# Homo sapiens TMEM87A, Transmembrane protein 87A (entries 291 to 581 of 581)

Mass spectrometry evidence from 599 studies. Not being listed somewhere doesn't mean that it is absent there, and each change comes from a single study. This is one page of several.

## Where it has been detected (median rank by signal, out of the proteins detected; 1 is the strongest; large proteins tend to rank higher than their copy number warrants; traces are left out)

skin tumor  no. 3500 of 6500 (1 study)
anterior lens capsule  no. 3300 of 5500 (1 study)
osteosarcoma cells  no. 3700 of 7100 (1 study)
MCF10A cells  no. 3700 of 7200 (5 studies, 2500 to 4900)
adrenal gland  no. 3700 of 6900 (2 studies, 3400 to 3900)
mammary xenograft tumor (Homo sapiens with Mus musculus)  no. 4000 of 8100 (1 study)
OCI-AML2 cells  no. 3400 of 6100 (1 study)
lymphoma cell lines  no. 4200 of 9100 (1 study)
sperm  no. 3100 of 5000 (3 studies, 2000 to 3200)
nasal epithelium ALI culture  no. 2900 of 4300 (1 study)
melanoma cells  no. 3800 of 7400 (1 study)
synovial fibroblasts  no. 3400 of 6000 (1 study)
myotubes  no. 3100 of 4800 (1 study)
HCCLM3 cells  no. 3400 of 5800 (1 study)
HMC3 cells  no. 4000 of 8100 (2 studies, 3500 to 4500)
HEK293A cells  no. 3000 of 4400 (1 study)
skin organoid epidermis  no. 3800 of 7100 (1 study)
HBEC3-KT cells  no. 3100 of 4600 (1 study)
Ewing sarcoma xenograft tumors (Homo sapiens with Mus musculus)  no. 3400 of 5600 (1 study)
A431 cells  no. 4000 of 8000 (2 studies, 3500 to 4600)
COR-L24 cells  no. 4200 of 8500 (1 study)
143B cells  no. 3100 of 4500 (1 study)
embryonic stem cells  no. 3900 of 7200 (5 studies, 3100 to 4500)
cortical organoids  no. 3500 of 6100 (1 study)
NB4 cells  no. 3500 of 6000 (1 study)
KBM-7 cells  no. 4000 of 7500 (1 study)
HFFF-TERT fibroblasts (Homo sapiens with human cytomegalovirus)  no. 3500 of 5800 (1 study)
MM6 cells  no. 3500 of 5900 (1 study)
KYSE-270 cells  no. 4200 of 8300 (1 study)
PLB-985 cells  no. 3500 of 5900 (1 study)
HK-2 cells (Homo sapiens with Severe acute respiratory syndrome coronavirus 2)  no. 3000 of 4300 (1 study)
Calu-3 cells (Homo sapiens with Severe acute respiratory syndrome coronavirus 2)  no. 4000 of 7400 (4 studies, 2400 to 5000)
ovarian clear cell carcinoma cells  no. 3600 of 6100 (1 study)
Huh7 cells (Homo sapiens with Severe acute respiratory syndrome coronavirus 2)  no. 4000 of 7600 (1 study)
Jurkat cells  no. 4000 of 7500 (7 studies, 3500 to 5200)
bronchial epithelial cells (Homo sapiens with Severe acute respiratory syndrome coronavirus 2)  no. 3400 of 5400 (1 study)
A549-ACE2 cells  no. 3700 of 6300 (1 study)
A549-ACE2 cells (Homo sapiens with Severe acute respiratory syndrome coronavirus 2)  no. 3700 of 6300 (1 study)
H4 cells  no. 3400 of 5100 (1 study)
RC-K8 cells  no. 4200 of 7800 (1 study)
MOLT-4 cells  no. 3700 of 6100 (1 study)
GP2d cells  no. 3700 of 6200 (1 study)
peripheral blood leukemia cells  no. 3500 of 5600 (3 studies, 3300 to 3600)
THP-1 cells  no. 3700 of 6100 (6 studies, 2900 to 3900)
THP-1 macrophages  no. 4000 of 7100 (1 study)
IGROV1 cells  no. 3400 of 5200 (1 study)
HEK293T cells (Homo sapiens with Severe acute respiratory syndrome coronavirus 2)  no. 3400 of 5200 (1 study)
HEK293 cells  no. 4100 of 7400 (20 studies, middle half 3400 to 4800)
LS180 cells  no. 5000 of 11000 (1 study)
umbilical vein endothelial cells  no. 3700 of 5900 (3 studies, 2900 to 3800)
renal proximal tubular epithelial cells  no. 4100 of 7500 (1 study)
Huh1 cells  no. 3700 of 5900 (2 studies, 2400 to 4900)
PSN1 cells  no. 4500 of 8900 (1 study)
SW1463 cells  no. 4500 of 8600 (1 study)
neural stem cells  no. 4400 of 8400 (2 studies, 4300 to 4600)
SKM-1 cells  no. 3700 of 6000 (1 study)
SCaBER cells  no. 3500 of 5400 (1 study)
MFM223 and MDA-MB-231 cells  no. 4000 of 6900 (1 study)
HPNE cells  no. 3400 of 4900 (1 study)
midbrain organoids  no. 3800 of 6300 (1 study)
induced neurons  no. 4200 of 7600 (3 studies, 2700 to 4300)
OVSAHO cells  no. 3400 of 5000 (1 study)
CD4+ CAR-T cells  no. 3500 of 5100 (1 study)
dermal microvascular endothelial cells  no. 4000 of 6500 (1 study)
A2780 cells  no. 4300 of 7600 (2 studies, 3600 to 4900)
hepatocytes  no. 3500 of 5100 (1 study)
Calu-3 cells  no. 4300 of 7400 (2 studies, 3700 to 4800)
MIA PaCa-2 cells  no. 4100 of 6900 (4 studies, 3000 to 5000)
medulloblastoma  no. 4200 of 7200 (1 study)
prefrontal cortex  no. 4600 of 8500 (1 study)
OCI-AML5 cells  no. 3800 of 5900 (1 study)
U-937 cells  no. 4000 of 6500 (2 studies, 3800 to 4300)
iPSC-derived midbrain dopaminergic neurons  no. 4100 of 6800 (2 studies, 3900 to 4400)
THP-1 macrophages (Homo sapiens with Vaccinia virus)  no. 4300 of 7200 (1 study)
giant cell tumor of bone cells  no. 4200 of 7000 (1 study)
HFFF2 cells  no. 4100 of 6700 (1 study)
HEK293T cells  no. 4300 of 7200 (14 studies, middle half 3500 to 4800)
EGI-1 cells  no. 3900 of 5800 (1 study)
renal proximal tubular epithelial cells (Homo sapiens with BK polyomavirus)  no. 4400 of 7500 (1 study)
pancreatic neuroendocrine neoplasm  no. 4200 of 7000 (1 study)
HFFF-TERT fibroblasts (Homo sapiens with Vaccinia virus)  no. 4200 of 6900 (2 studies, 3300 to 5200)
KG-1a cells  no. 3900 of 6000 (1 study)
SKOV3-IP1 cells  no. 4100 of 6300 (1 study)
monocyte-derived macrophages  no. 4000 of 6200 (2 studies, 3900 to 4200)
CD4+ T cells  no. 4500 of 7700 (1 study)
T-ALL cells  no. 4400 of 7500 (1 study)
tumor  no. 4100 of 6200 (1 study)
KG-1 cells  no. 4000 of 6000 (1 study)
LS174T cells  no. 4000 of 6000 (1 study)
jejunal enterocytes  no. 4000 of 6200 (1 study)
A549 cells (Homo sapiens with Simian adenovirus Y25 with Severe acute respiratory syndrome coronavirus 2)  no. 4100 of 6400 (1 study)
pluripotent stem cells  no. 3900 of 5600 (1 study)
OECM-1 cells  no. 4200 of 6700 (1 study)
HFFF-TERT fibroblasts  no. 4300 of 6900 (2 studies, 3400 to 5200)
SEM cells  no. 4700 of 8100 (1 study)
A549-hACE2 cells (Homo sapiens with Severe acute respiratory syndrome coronavirus 2)  no. 4300 of 6700 (1 study)
Ramos cells  no. 4300 of 6800 (1 study)
A549-hACE2 cells  no. 4300 of 6700 (1 study)
leukemic stem/progenitor cells  no. 4700 of 7800 (1 study)
jejunal mucosa  no. 4200 of 6400 (1 study)
MM.1S cells  no. 4600 of 7600 (2 studies, 4200 to 5100)
peripheral blood mononuclear cells  no. 4200 of 6100 (2 studies, 4100 to 4300)
exocrine pancreas parenchyma  no. 4100 of 5900 (1 study)
myocardium  no. 4200 of 6000 (1 study)
OPM-2 cells  no. 4900 of 8100 (1 study)
AsPC-1 cells  no. 4400 of 6700 (1 study)
iPSC-derived macrophages  no. 5200 of 9100 (1 study)
mobilized peripheral blood CD34+ cells  no. 5100 of 8300 (1 study)
Flp-In T-REx 293 cells  no. 5100 of 8300 (1 study)
D283 Med cells  no. 5600 of 9600 (1 study)
293T cells  no. 5000 of 7600 (1 study)
OV81.2 cells  no. 4900 of 7200 (1 study)
white matter  no. 4800 of 6900 (1 study)
SW1990 cells  no. 4900 of 7000 (1 study)
293T cells (Homo sapiens with Severe acute respiratory syndrome coronavirus 2)  no. 5100 of 7600 (1 study)
T-REx-293 cells  no. 4900 of 7100 (2 studies, 3600 to 6200)
LP-1 cells  no. 5500 of 8100 (1 study)
OCI-Ly1 cells  no. 5400 of 7900 (1 study)

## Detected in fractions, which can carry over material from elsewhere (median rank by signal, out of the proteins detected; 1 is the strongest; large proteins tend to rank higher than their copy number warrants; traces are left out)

metastatic melanoma tissue, extracellular vesicles  no. 250 of 6000 (1 study)
PANC-1 cells, cell surface  no. 250 of 1400 (1 study)
A549 cells, late endosomes (Homo sapiens with Influenza A virus)  no. 560 of 7200 (1 study)
NBL-S cells, plasma membrane  no. 470 of 4800 (1 study)
ARPE-19 cells, late endosomes  no. 410 of 2400 (1 study)
plasma cells, cell surface  no. 500 of 3500 (1 study)
MIA PaCa-2 cells, cell surface  no. 340 of 1300 (1 study)
rhabdomyosarcoma cells, membranes  no. 720 of 4500 (1 study)
A549 cells, early endosomes (Homo sapiens with Influenza A virus)  no. 970 of 7400 (1 study)
SK-N-BE(2)-C cells, plasma membrane  no. 800 of 4900 (1 study)
neuroblastoma xenograft, plasma membrane  no. 750 of 4300 (1 study)
myoblasts, membranes  no. 630 of 3000 (1 study)
HF-TERT fibroblasts, cell surface (Homo sapiens with human cytomegalovirus)  no. 480 of 1700 (1 study)
HEK293T cells, REEP5-positive ER membrane vesicles  no. 750 of 3700 (1 study)
NLF cells, plasma membrane  no. 830 of 4300 (1 study)
Ewing sarcoma xenograft tumors, plasma membrane (Homo sapiens with Mus musculus)  no. 540 of 1800 (1 study)
Kelly cells, plasma membrane  no. 730 of 3400 (1 study)
NB-EBC1 cells, plasma membrane  no. 930 of 5000 (1 study)
adipocytes, mitochondria  no. 600 of 2000 (1 study)
PC-3 cells, membranes  no. 930 of 4600 (1 study)
SH-SY5Y cells, plasma membrane  no. 980 of 4600 (1 study)
fibroblasts, organelles  no. 1300 of 6700 (1 study)
glioblastoma cells, mitochondria-associated membranes  no. 1300 of 7500 (1 study)
fibroblasts, organelles (Homo sapiens with Murine respirovirus)  no. 1300 of 6700 (1 study)
K562 cells, lysosomes  no. 960 of 3700 (1 study)
NGP cells, plasma membrane  no. 1200 of 5500 (1 study)
HEK293T cells, microsomes  no. 1400 of 6400 (1 study)
SK-N-AS cells, plasma membrane  no. 1200 of 4400 (1 study)
engineered vascular tissue, soluble extract  no. 1800 of 8100 (1 study)

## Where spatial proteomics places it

Golgi apparatus, including endosome and lysosome  HCC827 cells, MCF7 cells, NCI-H322 cells, U251 cells

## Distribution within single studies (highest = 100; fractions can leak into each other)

hCMEC/D3 cells plasma membrane 100, hCMEC/D3 cells crude membranes 75, HBMEC/ciB cells plasma membrane 57, HBMEC/ciB cells crude membranes 42
HCC1419 cells 100, SUM149PT cells 77, BT-20 cells 74, T47D cells 71, down to HCC1143 cells 49
HCC2157 cells 100, SUM185PE cells 84, MDA-MB-453 cells 69, MDA-MB-468 cells 55, down to HCC1937 cells 42
SUP-B15 cells cell surface 100, SEM cells cell surface 64, BV-173 cells cell surface 54, TOM-1 cells cell surface 50, down to EBV B lymphoblastoid cells cell surface 18
G-361 cells 100, SK-MEL-3 cells 96, A375 cells 78, RPMI-7951 cells 76, down to SK-MEL-1 cells 39
SUP-B15 cells 100, ALL-PO cells 74, KARPAS-45 cells 68, MHH-CALL-2 cells 67, down to HAL-01 cells 31
TT cells 100, SU.86.86 cells 96, COR-L24 cells 46, KYSE-270 cells 45
CAL-33 cells 100, SK-N-AS cells 49, Jurkat cells 34, HEK293T cells 32
RPE1 cells 100, HCT116 cells 60, HEK293T cells 36, U2OS cells 36
LPS141 cells 100, MCF7 cells 67, SK-MEL-2 cells 62, NCI-H1975 cells 48, down to K562 cells 17
Panc 10.05 cells 100, HPAC cells 96, PANC-1 cells 88, AsPC-1 cells 37, down to MIA PaCa-2 cells 10
astrocytes 100, GIN28 cells 46, GIN8 cells 35, GIN31 cells 21
CaOV3 cells 100, KURAMOCHI cells 50, NIH:OVCAR-3 cells 38, OVSAHO cells 30, down to SK-OV-3 cells 19
fractions of HEK293T cells: REEP5-positive ER membrane vesicles 100, microsomes 65, whole 16
fractions of HEK293T cells: microsomes 100, SEC61b-positive ER membrane vesicles 43, whole 18
fractions of MDA-MB-231 cells: motile vesicles 100, large extracellular vesicles 90, blebbisomes 69, small extracellular vesicles 49

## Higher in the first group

long-term zinc treatment vs untreated, in human 22Rv1 prostate cancer cells: 2.1x (n=3)
CR-1-31-B (10 nM, 36 h) vs DMSO, in human A375 melanoma cells: 2.2x (n=4)
CR-1-31-B (10 nM, 36 h) vs DMSO, in BRAF-inhibitor-resistant human A375R melanoma cells selected with PLX4032: 1.8x (n=4)
NS1 G184R vs NS1 G184 virus (dsRNA-binding mutant, F103/M106 background), in human A549 cells: 2x (n=6)
term vs second trimester gestation, in extracellular vesicles isolated from human amniotic fluid: 2.5x (n=6)
EBV infection (2 days) vs uninfected, in primary B cells isolated from human peripheral blood and cultured: 1.8x (n=3)
day 120 vs day 0 of differentiation, in human cerebral organoids derived from stem cells: 1.4x (n=4)
1% O2 vs 20% O2 for 7 days, in primary human coronary artery endothelial cells cultured for 7 days: 1.5x (n=5)
FBL knockdown vs scrambled control, 96 h, in cultured human cells: 1.6x (n=3)
auxin-induced UPF1 depletion (18 h) vs DMSO, in human HCT116 cells with auxin-inducible degron-tagged UPF1: 1.8x (n=5)
auxin-induced UPF1 depletion (24 h) vs DMSO, in human HCT116 cells with auxin-inducible degron-tagged UPF1: 1.8x (n=4)
simvastatin (25 µM, 48 h) vs vehicle control, in human HepG2 cells: 2.2x (n=3, technical repeats)
HCMV infection (72 h) vs mock, in wild-type cells, in human HFF-1 foreskin fibroblasts: 1.7x (n=4)
HCMV infection (72 h) vs mock, in ZAP knockout cells, in human HFF-1 foreskin fibroblasts: 1.6x (n=4)
vaccinia virus infection (18 h) vs mock, in human HFFF-TERT fibroblasts, cell-surface glycoprotein enrichment: 9.2x (n=2)
narciclasine (24 h) vs DMSO, in human HMC3 microglial cells: 1.5x (n=3)
Torin2 (24 h) vs DMSO, in human HMC3 microglial cells: 2.1x (n=3)
PHD2 and GSTP1 double knockout vs control, in human HT29 colorectal cancer cells: 1.7x (n=3)
ATG12 knockout vs wild type, in human H9 embryonic stem cell-derived induced neurons at day 20 of differentiation: 1.4x (n=4)
day 17 of differentiation vs day 0, in human induced pluripotent stem cells differentiated into keratinocytes in culture: 1.8x (n=5)
day 13 of differentiation vs day 0 iPSCs, in human Ff-I01 iPSCs differentiated into hepatocyte-like cells in 2D culture: 1.7x (n=3)
day 17 of differentiation vs day 0 iPSCs, in human Ff-I01 iPSCs differentiated into hepatocyte-like cells in 2D culture: 3x (n=2)
day 21 of differentiation vs day 0 iPSCs, in human Ff-I01 iPSCs differentiated into hepatocyte-like cells in 2D culture: 2x (n=3)
CDS2 knockout vs control sgRNA, in human K562 leukemia cells: 1.7x (n=4)
ATP6V1E1 knockdown vs non-targeting control, in lysosomes isolated by Lyso-IP from human K562 CRISPRi cells (total lysosomal extract): 2.5x (n=3)
LNCaP prostate cancer cells vs benign RWPE-1 cells, both in MEM, in human LNCaP prostate cancer cells vs human RWPE-1 benign prostate epithelial cells: 1.6x (n=3)
stimulation (anti-CD3/CD28, IL-12, IL-18, 18 h) vs IL-2 only, in IL-2 expanded human MAIT cells isolated from blood and cultured: 1.5x (n=4)
hypoxia (1% O2) vs normoxia, in mitochondria isolated from human MCF-7 cells: 2.4x
STARD7 shRNA knockdown vs control shRNA, in human MCF7 breast cancer cells: 2x (n=3)
PLXNB2 siRNA knockdown vs control siRNA, both as clusters, in human MDA-MB-231 breast cancer cells: 1.6x (n=3)
palbociclib (7 days) vs DMSO, in serum-containing medium, in human MDA-MB-231 breast cancer cells: 1.3x (n=2)
PMA (96 h) vs untreated, in human MO3.13 oligodendroglial cell line: 2.2x (n=3)
500 nM brequinar (7 days) vs DMSO, in human PaTu-8902 pancreatic cancer cells: 1.9x (n=3)
5 uM brequinar (7 days) vs DMSO, in human PaTu-8902 pancreatic cancer cells: 2.1x (n=3)
retinoic acid in 10% FBS for 6 days vs undifferentiated, in human SH-SY5Y neuroblastoma cells: 1.7x (n=3)
Semliki Forest virus infection vs mock, in human THP-1 cells: 1.6x (n=4)
chloroquine vs untreated, in small extracellular vesicles from human triple-negative breast cancer cells: 1.4x (n=3)
chloroquine vs untreated, both in MAP1LC3B knockout, in small extracellular vesicles from human triple-negative breast cancer cells: 1.4x (n=2)
TA shRNA knockdown vs no knockdown, both with doxycycline for 9 days, in human WaGa Merkel cell carcinoma cells: 1.8x (n=3)

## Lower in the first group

22Rv1 prostate cancer cells vs benign RWPE-1 cells, both in MEM, in human 22Rv1 prostate cancer cells vs human RWPE-1 benign prostate epithelial cells: 1.9x (n=3)
A922500 (DGAT1 inhibitor, 72 h) vs untreated, in human A375 melanoma cells: 1.9x (n=3)
BRAF-inhibitor-resistant A375R vs parental A375, both DMSO-treated, in BRAF-inhibitor-resistant human A375R melanoma cells selected with PLX4032 vs human A375 melanoma cells: 1.6x (n=4)
prototypic OROV BeAn infection vs mock, in brain organoids derived from human induced pluripotent stem cells: 2.1x (n=3)
CD44 siRNA knockdown vs control, in human BT-20 breast cancer cells: 1.6x (n=3)
hESC-macrophage engraftment vs no macrophages, day 3, in engineered cardiac microtissues from human embryonic stem cell-derived cardiomyocytes and fibroblasts: 1.7x (n=7)
p62 knockdown vs control shRNA, in cultured human cancer cells carrying mutant p53 R273H: 1.8x (n=2)
p53 and p62 double knockdown vs control shRNA, in cultured human cancer cells carrying mutant p53 R273H: 2.2x (n=2)
embryoid bodies vs iPSCs, in embryoid bodies differentiated from human hi12 iPSCs vs human hi12 induced pluripotent stem cells: 1.4x (n=3)
embryoid body differentiation vs undifferentiated stem cells, in embryoid bodies differentiated from human H9 embryonic stem cells vs human H9 embryonic stem cells: 1.4x (n=3)
polychromatophilic stage vs late basophilic stage, in FACS-sorted erythroid cells from in vitro differentiation of human CD34+ hematopoietic stem and progenitor cells: 2.2x (n=4)
HSV-1 infection 72 h vs 0 h, in human gingival fibroblasts cultured in vitro: 1.5x (n=3)
5 µM FRB44 vs untreated, in patient-derived GNS166 glioma stem cells cultured as adherent neural stem cell cultures: 2x (n=4)
5 µM FRB56 vs untreated, in patient-derived GNS166 glioma stem cells cultured as adherent neural stem cell cultures: 1.9x (n=4)
sodium butyrate plus IL-5 (5 days) vs undifferentiated, in human HL-60 clone 15 cells: 1.9x (n=4)
CD44 siRNA knockdown vs control, in human Hs578T breast cancer cells: 1.6x (n=3)
25 µM mitragynine (24 h) vs DMSO vehicle, in human HT-29 colorectal adenocarcinoma cells: 1.8x (n=5)
Ngn2-induced neurons (18 days) vs hiPSCs, in human hiPSC-derived Ngn2-induced neurons vs human hiPSCs: 1.9x (n=2)
day 2 vs day 0 of neuronal differentiation, in H9 human embryonic stem cells differentiating into induced neurons by NGN2 induction: 1.6x (n=2)
day 4 vs day 0 of neuronal differentiation, in H9 human embryonic stem cells differentiating into induced neurons by NGN2 induction: 1.8x (n=2)
day 6 vs day 0 of neuronal differentiation, in H9 human embryonic stem cells differentiating into induced neurons by NGN2 induction: 1.8x (n=2)
day 8 vs day 0 of neuronal differentiation, in H9 human embryonic stem cells differentiating into induced neurons by NGN2 induction: 1.8x (n=2); this study has 2 more such comparisons
day 3 of neuronal differentiation vs undifferentiated iPSCs, in human KOLF2.1J iPSCs differentiated into neurons in culture: 1.6x (n=5)
day 4 of differentiation vs day 0 iPSCs, in human Ff-I01 iPSCs differentiated into hepatocyte-like cells in 2D culture: 2x (n=2)
activation for 18 h vs unstimulated, in human Jurkat T cells: 1.6x (n=3)
chronic BRAF-inhibitor resistant vs parental, both DMSO-treated, in human K029A melanoma cells: 1.7x (n=3)
hepatocellular carcinoma vs intrahepatic cholangiocarcinoma on normal liver, in fresh-frozen tumour tissue from patients with liver or bile duct cancers: 2.2x (n=6)
HOTAIRM1 shRNA knockdown vs non-target shRNA, in human LN-229 glioblastoma cells stably expressing shRNA: 6.6x (n=4)
CD44 siRNA knockdown vs control, in human MDA-MB-231 breast cancer cells: 1.4x (n=3)
CD44 siRNA knockdown vs control, in human MDA-MB-468 breast cancer cells: 1.5x (n=3)
100 nM crenolanib vs DMSO control, in extracellular vesicles secreted by human MOLM-14 acute myeloid leukemia cells: 1.3x (n=3)
10 nM crenolanib plus 50 nM HPI-1 vs DMSO control, in extracellular vesicles secreted by human MOLM-14 acute myeloid leukemia cells: 1.5x (n=3)
day 21 neural stem cells vs day 0 iPSCs, in 3D neural stem cell spheroids derived from human SBAD2 iPSCs by neural induction vs human SBAD2 induced pluripotent stem cells: quantified only in hiPSC D0 (n=5)
acinar cell carcinoma vs normal, in formalin-fixed paraffin-embedded pancreas tissue from people: 2x (n=9)
pancreatoblastoma vs normal, in formalin-fixed paraffin-embedded pancreas tissue from people: 1.9x (n=9)
pancreatic ductal adenocarcinoma vs normal, in formalin-fixed paraffin-embedded pancreas tissue from people: 1.7x (n=9)
doxycycline-induced EWSR1-FLI1 knockdown vs untreated, in human RD-ES Ewing sarcoma cells with doxycycline-inducible EWSR1-FLI1 shRNA: 1.7x (n=3)
day 18 vs day 0 of neuronal induction, 2D culture, in human ReNcell neural stem cells differentiated into neurons: 1.4x (n=2)
enlarged cells vs contact-inhibited cells, both in palbociclib for 6 days, in human RPE1 cells arrested in G1 with palbociclib: 1.4x (n=3)
differentiated vs undifferentiated, wild type, in human SH-SY5Y neuroblastoma cells: 6.4x (n=3)
8 days vs 0 min of differentiation, in human pluripotent stem cells differentiating into cerebral organoids: 1.3x (n=4)
prostratin vs untreated, in human U937 promonocytic cells: 1.3x (n=3)
DON plus prostratin vs untreated, in human U937 promonocytic cells: 1.3x (n=3)

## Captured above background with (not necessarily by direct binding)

TXNDC15-GFP pull-down vs control IP, in GFP pull-downs from human cultured epithelial cells: 13x (n=2)
x-alk-IAA probe with UV vs DMSO vehicle, in neutravidin pull-downs of clicked probe-labeled proteins from human epithelial cancer cells: quantified only in x-alk-IAA UV (n=4)
x-alk-IAA probe with UV vs without UV, in neutravidin pull-downs of clicked probe-labeled proteins from human epithelial cancer cells: 5.6x (n=4)
EGFP-MAST1 truncation mast27 pull-down vs EGFP alone, in GFP-Trap pull-downs from human HEK293 cells overexpressing EGFP-tagged constructs: quantified only in MAST1 trunc 27 (n=3)
EGFP-MAST1 truncation mast116 pull-down vs EGFP alone, in GFP-Trap pull-downs from human HEK293 cells overexpressing EGFP-tagged constructs: quantified only in MAST1 trunc 116 (n=3)
EGFP-MAST1 truncation mast168 pull-down vs EGFP alone, in GFP-Trap pull-downs from human HEK293 cells overexpressing EGFP-tagged constructs: quantified only in MAST1 trunc 168 (n=3)
TMEM192-3xHA vs TMEM192-2xFLAG IP, in TECPR2 mutant cells, in lysosome immunoprecipitations from human 293T cells expressing tagged TMEM192: quantified only in MUT HA LysoIP (n=4)
N3pSof probe (100 µM) vs DMSO, in probe-labelled protein enrichments from human HEK293T cells: quantified only in N3pSof 100 µM (n=4)
mEGFP-SEC22B pull-down vs mEGFP alone pull-down, in GFP-Trap pull-downs from lentivirally transduced human HUVECs: quantified only in SEC22B-GFP (n=3)
Ac4GalNAz-labelled pull-down vs vehicle (DMSO) pull-down, in streptavidin pull-downs of newly synthesized extracellular matrix proteins from human NCI-H358 lung carcinoma cells grown in decellularized rat lung scaffolds: quantified only in scaffold Ac4GalNAz (n=3)
Ac4GalNAz-labelled pull-down vs vehicle (DMSO) pull-down, in streptavidin pull-downs of newly synthesized extracellular matrix proteins from human NCI-H358 lung carcinoma cell tumoroids: quantified only in tumoroid Ac4GalNAz (n=4)
673A-Ald probe pull-down vs DMSO no-probe control, in streptavidin pull-downs from human cells with doxycycline-induced NRAS Q61R expression after 14 days of senescence induction: quantified only in 673A-Ald probe (n=4)
probe 2 vs Navtemadlin alone without probe, in streptavidin-enriched proteins from human SJSA-1 cells photo-crosslinked with clickable probes: quantified only in Probe 2 (n=4)
OB-b3 probe (1 µM) vs null probe (20 µM), in biotin-azide Neutravidin pull-downs of photo-crosslinked probe-labelled proteins from human SJSA-1 cells: quantified only in OB-b3 probe (n=4)
OP-1 probe (10 µM) vs null probe (20 µM), in biotin-azide Neutravidin pull-downs of photo-crosslinked probe-labelled proteins from human SJSA-1 cells: quantified only in OP-1 probe (n=4)
PP-2 probe (5 µM) vs null probe (20 µM), in biotin-azide Neutravidin pull-downs of photo-crosslinked probe-labelled proteins from human SJSA-1 cells: quantified only in PP-2 probe (n=4)

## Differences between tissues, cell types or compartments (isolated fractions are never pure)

late vs early endosomes, infected without amphotericin B, in Homo sapiens A549 cells: 2.2x higher (n=3)
membrane/organelle fraction vs cytosol, resting cells, in Homo sapiens CD4+ T cells: 4.1x higher (n=3)
HBMEC/ciB vs hCMEC/D3 plasma membrane, in Homo sapiens plasma membrane: 1.8x lower (n=3)
microsomes vs cell lysate, in human HEK293T cells expressing cleavable epitope-tagged REEP5: 3.6x higher (n=3)
microsomes vs cell lysate, in human HEK293T cells expressing cleavable epitope-tagged SEC61b: 5.3x higher (n=3)
hepatic stellate cells vs hepatocytes, in Homo sapiens: 3.5x higher (n=3)
HepG2 cells vs PH5CH hepatocytes, in Homo sapiens: 1.8x higher (n=3)
HT-29 cells vs iPSCs, in Homo sapiens: 1.7x higher (n=3)
hiPS cells vs HEK293 cells, both carrying inducible KRAB-dCas9, in Homo sapiens: 2.7x higher (n=3)
KURAMOCHI vs OVSAHO cells, in Homo sapiens: 1.7x higher (n=6)
KURAMOCHI vs CAOV3 cells, in Homo sapiens: 2x lower (n=6)
MoVes vs small EVs, in extracellular vesicles from human MDA-MB-231 breast cancer cells: 2.1x higher (n=3)
nucleus vs whole cell input, in human neural stem cells: 1.7x lower (n=4)
nucleus vs cytosol, in human neural stem cells: 1.7x lower (n=4)
RKO cells vs iPSCs, in Homo sapiens: 1.4x higher (n=3)
fibroblast-like synoviocytes vs mesenchymal stromal cells, in Homo sapiens: 1.6x lower (n=5)

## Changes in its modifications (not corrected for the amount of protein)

K484 ubiquitination (GlyGly-Lys) (Q8NBN3): SARS-CoV-2 infection (24 h) vs mock, in human A549-ACE2 cells: quantified only in SARS-CoV-2 24 h (n=4)
K496 ubiquitination (GlyGly-Lys) (Q8NBN3): SARS-CoV-2 infection (24 h) vs mock, in human A549-ACE2 cells: quantified only in SARS-CoV-2 24 h (n=4)
S475 phosphorylation (Q8NBN3): hypoxia and glucose deprivation vs normoxia and glucose-replete, in human 5637 bladder cancer cells: 2.7x higher (n=3)
S475 phosphorylation (Q8NBN3): USP7 inhibitor (2 h) vs untreated, in human retinal pigment epithelial cells: 1.3x higher (n=3)
S475 phosphorylation (Q8NBN3): USP7 inhibitor (4 h) vs untreated, in human retinal pigment epithelial cells: 1.7x higher (n=2)
S475 phosphorylation (Q8NBN3): 2 µM rosiglitazone vs solvent control, in differentiated human SGBS adipocytes at day 12: 8.3x higher (n=4)
S475 phosphorylation (Q8NBN3): hypoxia and glucose deprivation vs normoxia and glucose-replete, in human T24 bladder cancer cells: 3.8x higher (n=3)
S499 phosphorylation (Q8NBN3): vvDD-IL2 vaccinia virus infection vs mock, in human PANC-1 pancreatic carcinoma cells: 2.6x higher (n=4)
S540 phosphorylation (Q8NBN3): cisplatin for 24 h vs untreated, V5-CT45 cells, in human OVCAR5 ovarian cancer cells: 2.6x lower (n=4)
S540 phosphorylation (Q8NBN3): okadaic acid vs untreated, in human retinal pigment epithelial cells: 1.4x lower (n=3)
S540 phosphorylation (Q8NBN3): differentiated adipocytes (solvent) vs preadipocytes, in differentiated human SGBS adipocytes at day 12 vs human SGBS preadipocytes: 3.1x higher (n=4)
S540 phosphorylation (Q8NBN3): SCF (30 min) vs untreated, in human skin-derived mast cells cultured from skin: quantified only in SCF 30 min (n=3)
S540 phosphorylation (Q8NBN3): SCF (30 min) vs untreated, in human skin-derived mast cells cultured from foreskin tissue: quantified only in SCF 30 min (n=3)